Streptococcus pneumoniae Signal peptidase I (lepB) [A0A0H2ZLR8]

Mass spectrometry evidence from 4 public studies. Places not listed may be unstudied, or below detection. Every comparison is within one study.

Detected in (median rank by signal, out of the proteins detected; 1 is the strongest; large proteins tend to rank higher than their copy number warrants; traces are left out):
* cultured cells | rank 460 of 1200 (2 studies, 320 to 610)

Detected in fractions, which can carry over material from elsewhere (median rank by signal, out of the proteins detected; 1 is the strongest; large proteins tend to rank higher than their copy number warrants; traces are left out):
* cultured cells, extracellular vesicles | rank 82 of 660 (1 study)

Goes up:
* Streptococcus pneumoniae strain BHN418 cultured to exponential phase | in vivo-mimicking metal medium (IVM-CDM) vs standard CDM | 1.6x (n=3)